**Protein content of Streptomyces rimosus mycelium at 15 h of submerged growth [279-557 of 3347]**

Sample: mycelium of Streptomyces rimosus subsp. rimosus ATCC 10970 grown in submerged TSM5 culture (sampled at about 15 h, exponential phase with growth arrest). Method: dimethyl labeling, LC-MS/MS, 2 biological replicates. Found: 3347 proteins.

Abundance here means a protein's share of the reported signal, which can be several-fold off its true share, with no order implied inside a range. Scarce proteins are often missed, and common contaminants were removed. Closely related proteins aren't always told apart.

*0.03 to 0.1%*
- acs, acetate--CoA ligase
- arc, proteasome ATPase
- argF, ornithine carbamoyltransferase
- argJ, bifunctional glutamate N-acetyltransferase/amino-acid acetyltransferase ArgJ
- aroA, 3-phosphoshikimate 1-carboxyvinyltransferase
- aroC, chorismate synthase
- atpB, F0F1 ATP synthase subunit A
- bcp, thioredoxin-dependent thiol peroxidase
- bldG, anti-sigma factor antagonist BldG
- carA, glutamine-hydrolyzing carbamoyl-phosphate synthase small subunit
- CP048261.1_prot_2951, hypothetical protein
- CP048261.1_prot_QST78941.1_196, cupin domain-containing protein
- CP048261.1_prot_QST79318.1_646, DUF1727 domain-containing protein
- CP048261.1_prot_QST79462.1_817, pyridoxamine 5-phosphate oxidase family protein
- CP048261.1_prot_QST79463.1_820, response regulator transcription factor
- CP048261.1_prot_QST79611.1_997, SDR family oxidoreductase
- CP048261.1_prot_QST79662.1_1053, PTS glucose transporter subunit IIA
- CP048261.1_prot_QST79844.1_1269, SDR family NAD(P)-dependent oxidoreductase
- CP048261.1_prot_QST79861.1_1287, ATP phosphoribosyltransferase
- CP048261.1_prot_QST79873.1_1301, NAD(P)-binding protein
- CP048261.1_prot_QST79902.1_1334, dihydroorotase
- CP048261.1_prot_QST79922.1_1357, histidine--tRNA ligase
- CP048261.1_prot_QST79933.1_1369, YebC/PmpR family DNA-binding transcriptional regulator
- CP048261.1_prot_QST79979.1_1420, argininosuccinate synthase
- CP048261.1_prot_QST79991.1_1432, acetylornithine transaminase
- CP048261.1_prot_QST79996.1_1439, hypothetical protein
- CP048261.1_prot_QST80035.1_1485, SseB family protein
- CP048261.1_prot_QST80048.1_1499, ABC transporter permease subunit
- CP048261.1_prot_QST80049.1_1500, glycine betaine/L-proline ABC transporter ATP-binding protein
- CP048261.1_prot_QST80050.1_1502, siderophore-interacting protein
- CP048261.1_prot_QST80074.1_1527, response regulator transcription factor
- CP048261.1_prot_QST80076.1_1529, peptide-binding protein
- CP048261.1_prot_QST80098.1_1555, cysteine--1-D-myo-inosityl 2-amino-2-deoxy-alpha-D-glucopyranoside ligase
- CP048261.1_prot_QST80109.1_1568, M20/M25/M40 family metallo-hydrolase
- CP048261.1_prot_QST80213.1_1696, GvpL/GvpF family gas vesicle protein
- CP048261.1_prot_QST80232.1_1717, ribosome biogenesis GTPase Der
- CP048261.1_prot_QST80246.1_1735, glycoside hydrolase family 15 protein
- CP048261.1_prot_QST80270.1_1762, tetratricopeptide repeat protein
- CP048261.1_prot_QST80273.1_1765, YbhB/YbcL family Raf kinase inhibitor-like protein
- CP048261.1_prot_QST80340.1_1839, ectoine synthase
- CP048261.1_prot_QST80363.1_1869, hypothetical protein
- CP048261.1_prot_QST80376.1_1884, cysteine desulfurase
- CP048261.1_prot_QST80417.1_1929, MBL fold metallo-hydrolase
- CP048261.1_prot_QST80442.1_1962, FdhF/YdeP family oxidoreductase
- CP048261.1_prot_QST80464.1_1988, hypothetical protein
- CP048261.1_prot_QST80528.1_2059, DivIVA domain-containing protein
- CP048261.1_prot_QST80538.1_2071, UDP-N-acetylmuramoyl-L-alanyl-D-glutamate--2,6-diaminopimelate ligase
- CP048261.1_prot_QST80541.1_2075, carbonic anhydrase
- CP048261.1_prot_QST80573.1_2109, 1-acyl-sn-glycerol-3-phosphate acyltransferase
- CP048261.1_prot_QST80577.1_2114, ROK family glucokinase
- CP048261.1_prot_QST80591.1_2131, ubiquinol-cytochrome c reductase cytochrome b subunit
- CP048261.1_prot_QST80593.1_2133, c-type cytochrome
- CP048261.1_prot_QST80610.1_2151, PspA/IM30 family protein
- CP048261.1_prot_QST80637.1_2184, DUF4191 domain-containing protein
- CP048261.1_prot_QST80674.1_2233, glutamine synthetase
- CP048261.1_prot_QST80876.1_2465, antibiotic biosynthesis monooxygenase
- CP048261.1_prot_QST80923.1_2520, DUF3052 domain-containing protein
- CP048261.1_prot_QST80927.1_2524, MFS transporter
- CP048261.1_prot_QST80935.1_2537, ACP S-malonyltransferase
- CP048261.1_prot_QST80937.1_2539, acyl carrier protein
- CP048261.1_prot_QST81044.1_2672, PhoH family protein
- CP048261.1_prot_QST81048.1_2676, S-(hydroxymethyl)mycothiol dehydrogenase
- CP048261.1_prot_QST81052.1_2680, histidine triad nucleotide-binding protein
- CP048261.1_prot_QST81105.1_2745, bifunctional folylpolyglutamate synthase/dihydrofolate synthase
- CP048261.1_prot_QST81121.1_2764, ribose-5-phosphate isomerase
- CP048261.1_prot_QST81140.1_2785, acyl-ACP desaturase
- CP048261.1_prot_QST81238.1_2905, acyl-CoA dehydrogenase
- CP048261.1_prot_QST81459.1_3159, acyl-CoA dehydrogenase
- CP048261.1_prot_QST81460.1_3160, UDP-glucose/GDP-mannose dehydrogenase family protein
- CP048261.1_prot_QST81461.1_3162, membrane dipeptidase
- CP048261.1_prot_QST81463.1_3164, 5-(carboxyamino)imidazole ribonucleotide synthase
- CP048261.1_prot_QST81762.1_3507, D-alanyl-D-alanine carboxypeptidase
- CP048261.1_prot_QST81808.1_3562, hypothetical protein
- CP048261.1_prot_QST81894.1_3659, type Z 30S ribosomal protein S14
- CP048261.1_prot_QST81928.1_3697, MaoC family dehydratase
- CP048261.1_prot_QST81931.1_3700, SDR family oxidoreductase
- CP048261.1_prot_QST81948.1_3722, 2-oxoacid:ferredoxin oxidoreductase subunit beta
- CP048261.1_prot_QST82044.1_3835, bifunctional uroporphyrinogen-III C-methyltransferase/uroporphyrinogen-III synthase
- CP048261.1_prot_QST82091.1_3893, DEAD/DEAH box helicase
- CP048261.1_prot_QST82101.1_3903, phosphoribosylformylglycinamidine cyclo-ligase
- CP048261.1_prot_QST82111.1_3916, phosphoribosylaminoimidazolesuccinocarboxamide synthase
- CP048261.1_prot_QST82128.1_3936, SAM-dependent DNA methyltransferase
- CP048261.1_prot_QST82138.1_3950, DUF3151 domain-containing protein
- CP048261.1_prot_QST82140.1_3952, orotate phosphoribosyltransferase
- CP048261.1_prot_QST82223.1_4046, VWA domain-containing protein
- CP048261.1_prot_QST82235.1_4059, acyl-CoA dehydrogenase
- CP048261.1_prot_QST82236.1_4060, M18 family aminopeptidase
- CP048261.1_prot_QST82265.1_4093, alpha-ketoacid dehydrogenase subunit beta
- CP048261.1_prot_QST82274.1_4102, NAD(P)H-quinone oxidoreductase
- CP048261.1_prot_QST82311.1_4147, DUF5324 family protein
- CP048261.1_prot_QST82315.1_4152, DUF3566 domain-containing protein
- CP048261.1_prot_QST82327.1_4164, single-stranded DNA-binding protein
- CP048261.1_prot_QST82330.1_4167, ParB/RepB/Spo0J family partition protein
- CP048261.1_prot_QST82337.1_4174, serine/threonine protein kinase
- CP048261.1_prot_QST82347.1_4184, alanine racemase
- CP048261.1_prot_QST82428.1_4278, copper chaperone PCu(A)C
- CP048261.1_prot_QST82429.1_4279, SCO family protein
- CP048261.1_prot_QST82439.1_4289, topoisomerase II
- CP048261.1_prot_QST82581.1_4460, S9 family peptidase
- CP048261.1_prot_QST82616.1_4503, GatB/YqeY domain-containing protein
- CP048261.1_prot_QST82626.1_4514, Crp/Fnr family transcriptional regulator
- CP048261.1_prot_QST82826.1_4737, GNAT family N-acetyltransferase
- CP048261.1_prot_QST82827.1_4738, asparaginase
- CP048261.1_prot_QST82830.1_4741, folate-binding protein YgfZ
- CP048261.1_prot_QST82834.1_4746, FABP family protein
- CP048261.1_prot_QST82837.1_4749, DUF1416 domain-containing protein
- CP048261.1_prot_QST82875.1_4793, response regulator transcription factor
- CP048261.1_prot_QST82934.1_4861, DUF2771 domain-containing protein
- CP048261.1_prot_QST83056.1_5003, aldehyde dehydrogenase family protein
- CP048261.1_prot_QST83133.1_5094, adenosine deaminase
- CP048261.1_prot_QST83146.1_5112, phospho-sugar mutase
- CP048261.1_prot_QST83147.1_5113, purine-nucleoside phosphorylase
- CP048261.1_prot_QST83149.1_5115, NAD(P)H-quinone dehydrogenase
- CP048261.1_prot_QST83232.1_5213, Lsr2 family protein
- CP048261.1_prot_QST83241.1_5222, SPFH domain-containing protein
- CP048261.1_prot_QST83331.1_5326, tRNA 2-methylthio-N6-isopentenyl adenosine(37) hydroxylase MiaE-like protein
- CP048261.1_prot_QST83390.1_5391, ribonucleoside-diphosphate reductase subunit alpha
- CP048261.1_prot_QST83475.1_5495, FAD-binding oxidoreductase
- CP048261.1_prot_QST83486.1_5507, cytochrome P450
- CP048261.1_prot_QST83498.1_5523, non-ribosomal peptide synthetase
- CP048261.1_prot_QST83505.1_5530, homoserine dehydrogenase
- CP048261.1_prot_QST83522.1_5550, F0F1 ATP synthase subunit epsilon
- CP048261.1_prot_QST83532.1_5560, 3-hydroxyacyl-CoA dehydrogenase family protein
- CP048261.1_prot_QST83542.1_5571, cellulose-binding protein
- CP048261.1_prot_QST83566.1_5598, tetratricopeptide repeat protein
- CP048261.1_prot_QST83617.1_5657, enoyl-CoA hydratase/isomerase family protein
- CP048261.1_prot_QST83688.1_5737, proline dehydrogenase
- CP048261.1_prot_QST83692.1_5741, 3-isopropylmalate dehydrogenase
- CP048261.1_prot_QST83693.1_5742, branched-chain amino acid aminotransferase
- CP048261.1_prot_QST83700.1_5750, acyl-CoA carboxylase subunit beta
- CP048261.1_prot_QST83707.1_5759, ATP/GTP-binding protein
- CP048261.1_prot_QST83709.1_5761, roadblock/LC7 domain-containing protein
- CP048261.1_prot_QST83710.1_5762, HAMP domain-containing protein
- CP048261.1_prot_QST83733.1_5786, D-alanine--D-alanine ligase
- CP048261.1_prot_QST83745.1_5799, ribonuclease III
- CP048261.1_prot_QST83773.1_5830, RNA-binding protein
- CP048261.1_prot_QST83786.1_5849, UMP kinase
- CP048261.1_prot_QST83802.1_5867, adenosine deaminase
- CP048261.1_prot_QST83849.1_5918, WXG100 family type VII secretion target
- CP048261.1_prot_QST83850.1_5919, WXG100 family type VII secretion target
- CP048261.1_prot_QST83870.1_5943, 4-hydroxy-tetrahydrodipicolinate reductase
- CP048261.1_prot_QST83879.1_5952, HAMP domain-containing protein
- CP048261.1_prot_QST83889.1_5962, PPOX class F420-dependent oxidoreductase
- CP048261.1_prot_QST83947.1_6029, hypothetical protein
- CP048261.1_prot_QST83948.1_6030, type IIA DNA topoisomerase subunit B
- CP048261.1_prot_QST83958.1_6042, DNA topoisomerase IV subunit A
- CP048261.1_prot_QST83961.1_6048, HPr family phosphocarrier protein
- CP048261.1_prot_QST83990.1_6081, TrkA family potassium uptake protein
- CP048261.1_prot_QST84161.1_6290, 3-hydroxyacyl-CoA dehydrogenase
- CP048261.1_prot_QST84162.1_6291, acetyl-CoA C-acyltransferase
- CP048261.1_prot_QST84261.1_6412, thiamine pyrophosphate-requiring protein
- CP048261.1_prot_QST84392.1_6561, cold-shock protein
- CP048261.1_prot_QST84538.1_6736, phospholipase C, phosphocholine-specific
- CP048261.1_prot_QST84640.1_6857, RNA-binding transcriptional accessory protein
- CP048261.1_prot_QST84653.1_6873, phosphocholine cytidylyltransferase family protein
- CP048261.1_prot_QST84706.1_6941, phosphoketolase family protein
- CP048261.1_prot_QST84776.1_7018, transketolase
- CP048261.1_prot_QST84895.1_7165, taurine dioxygenase
- CP048261.1_prot_QST85286.1_7666, SDR family NAD(P)-dependent oxidoreductase
- CP048261.1_prot_QST85381.1_7784, LLM class F420-dependent oxidoreductase
- CP048261.1_prot_QST85385.1_7788, RNA polymerase-binding protein RbpA
- CP048261.1_prot_QST85675.1_1047, FHA domain-containing protein
- CP048261.1_prot_QST85841.1_2400, hypothetical protein
- CP048261.1_prot_QST85855.1_2517, TerD family protein
- CP048261.1_prot_QST85914.1_2903, ATP-grasp domain-containing protein
- CP048261.1_prot_QST85919.1_2953, peptidase
- CP048261.1_prot_QST85962.1_3336, penicillin acylase family protein
- CP048261.1_prot_QST86006.1_3753, geranylgeranyl reductase family protein
- CP048261.1_prot_QST86061.1_4206, alanine--glyoxylate aminotransferase family protein
- CP048261.1_prot_QST86107.1_4644, L-aspartate oxidase
- CP048261.1_prot_QST86119.1_4766, helix-turn-helix domain-containing protein
- CP048261.1_prot_QST86184.1_5305, DUF3117 domain-containing protein
- CP048261.1_prot_QST86201.1_5457, NADP-dependent malic enzyme
- CP048261.1_prot_QST86218.1_5574, acetyl-CoA C-acetyltransferase
- CP048261.1_prot_QST86247.1_5860, aspartate aminotransferase family protein
- CP048261.1_prot_QST86290.1_6213, LLM class F420-dependent oxidoreductase
- CP048262.1_prot_QST86593.1_82, hypothetical protein
- CP048262.1_prot_QST86629.1_126, ParB/RepB/Spo0J family partition protein
- dapC, succinyldiaminopimelate transaminase
- def, peptide deformylase
- dhaL, dihydroxyacetone kinase subunit L
- dnaJ, molecular chaperone DnaJ
- dxs, 1-deoxy-D-xylulose-5-phosphate synthase
- ectB, diaminobutyrate--2-oxoglutarate transaminase
- fabG, 3-oxoacyl-
- ftsY, signal recognition particle-docking protein FtsY
- gcvT, glycine cleavage system aminomethyltransferase GcvT
- glpX, class II fructose-bisphosphatase
- greA, transcription elongation factor GreA
- grpE, nucleotide exchange factor GrpE
- hemB, porphobilinogen synthase
- hemE, uroporphyrinogen decarboxylase
- hemL, glutamate-1-semialdehyde 2,1-aminomutase
- hisD, histidinol dehydrogenase
- hpt, hypoxanthine phosphoribosyltransferase
- htpG, molecular chaperone HtpG
- infA, translation initiation factor IF-1
- lepA, elongation factor 4
- ligA, NAD-dependent DNA ligase LigA
- mca, mycothiol conjugate amidase Mca
- mgrA, L-glyceraldehyde 3-phosphate reductase
- moeZ, adenylyltransferase/sulfurtransferase MoeZ
- mqnC, dehypoxanthine futalosine cyclase
- mqnE, aminofutalosine synthase MqnE
- nadE, ammonia-dependent NAD(+) synthetase
- narH, nitrate reductase subunit beta
- pdhA, pyruvate dehydrogenase (acetyl-transferring) E1 component subunit alpha
- pgl, 6-phosphogluconolactonase
- pheS, phenylalanine--tRNA ligase subunit alpha
- prcA, proteasome subunit alpha
- prcB, proteasome subunit beta
- priA, bifunctional 1-(5-phosphoribosyl)-5-((5-phosphoribosylamino)methylideneamino)imidazole-4-carboxamide isomerase/phosphoribosylanthranilate isomerase PriA
- pstC, phosphate ABC transporter permease subunit PstC
- purD, phosphoribosylamine--glycine ligase
- purE, 5-(carboxyamino)imidazole ribonucleotide mutase
- raiA, ribosome-associated translation inhibitor RaiA
- rapZ, RNase adapter RapZ
- recA, recombinase RecA
- rpmB, 50S ribosomal protein L28
- rpmD, 50S ribosomal protein L30
- rpmE, 50S ribosomal protein L31
- rsfS, ribosome silencing factor
- secY, preprotein translocase subunit SecY
- sepF, cell division protein SepF
- serS, serine--tRNA ligase
- sodN, superoxide dismutase, Ni
- speB, agmatinase
- thpD, ectoine hydroxylase
- trpS, tryptophan--tRNA ligase
- trxA, thioredoxin
- tyrS, tyrosine--tRNA ligase
- upp, uracil phosphoribosyltransferase
- uvrA, excinuclease ABC subunit UvrA
- uvrB, excinuclease ABC subunit UvrB
- whiA, DNA-binding protein WhiA
- yajC, preprotein translocase subunit YajC
- ychF, redox-regulated ATPase YchF

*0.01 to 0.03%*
- argB, acetylglutamate kinase
- CP048261.1_prot_QST79895.1_1326, DNA-directed RNA polymerase subunit omega
- CP048261.1_prot_QST79911.1_1343, 3-dehydroquinate synthase
- CP048261.1_prot_QST79994.1_1435, N-acetyl-gamma-glutamyl-phosphate reductase
- CP048261.1_prot_QST80023.1_1471, 3-hydroxybutyryl-CoA dehydrogenase
- CP048261.1_prot_QST80447.1_1969, response regulator
- CP048261.1_prot_QST80489.1_2017, anthranilate synthase component I
- CP048261.1_prot_QST80545.1_2080, methyltransferase
- CP048261.1_prot_QST80602.1_2143, iron-sulfur cluster assembly accessory protein
- CP048261.1_prot_QST80855.1_2440, hypothetical protein
- CP048261.1_prot_QST80882.1_2471, HAD-IA family hydrolase
- CP048261.1_prot_QST81088.1_2724, glutamate-5-semialdehyde dehydrogenase
- CP048261.1_prot_QST81430.1_3126, cation diffusion facilitator family transporter
- CP048261.1_prot_QST81624.1_3352, amidohydrolase
- CP048261.1_prot_QST81954.1_3728, polyprenyl synthetase family protein
- CP048261.1_prot_QST81994.1_3774, Lrp/AsnC family transcriptional regulator
- CP048261.1_prot_QST82009.1_3793, histidine phosphatase family protein
- CP048261.1_prot_QST82073.1_3868, aldo/keto reductase
- CP048261.1_prot_QST82148.1_3961, YbjN domain-containing protein
- CP048261.1_prot_QST82264.1_4092, 2-oxo acid dehydrogenase subunit E2
- CP048261.1_prot_QST82904.1_4827, trehalose-6-phosphate synthase
- CP048261.1_prot_QST82937.1_4864, molecular chaperone Hsp90
- CP048261.1_prot_QST83543.1_5572, hypothetical protein
- CP048261.1_prot_QST83974.1_6061, response regulator transcription factor
- CP048261.1_prot_QST84151.1_6277, VCBS repeat-containing protein
- CP048261.1_prot_QST84188.1_6322, ABC transporter permease
- CP048261.1_prot_QST84189.1_6325, UDP-N-acetylmuramate--L-alanine ligase
- CP048261.1_prot_QST84404.1_6573, inositol monophosphatase
- CP048261.1_prot_QST84424.1_6596, CoA ester lyase
- CP048261.1_prot_QST84713.1_6949, NADP-dependent succinic semialdehyde dehydrogenase
- CP048261.1_prot_QST86398.1_7052, hypothetical protein
- disA, DNA integrity scanning protein DisA
- folK, 2-amino-4-hydroxy-6-hydroxymethyldihydropteridine diphosphokinase
- gmk, guanylate kinase
- hemC, hydroxymethylbilane synthase
- hemG, protoporphyrinogen oxidase
- hisC, histidinol-phosphate transaminase
- lysX, bifunctional lysylphosphatidylglycerol synthetase/lysine--tRNA ligase LysX
- map, type I methionyl aminopeptidase
- pknB, Stk1 family PASTA domain-containing Ser/Thr kinase
- trpC, indole-3-glycerol phosphate synthase TrpC
- xth, exodeoxyribonuclease III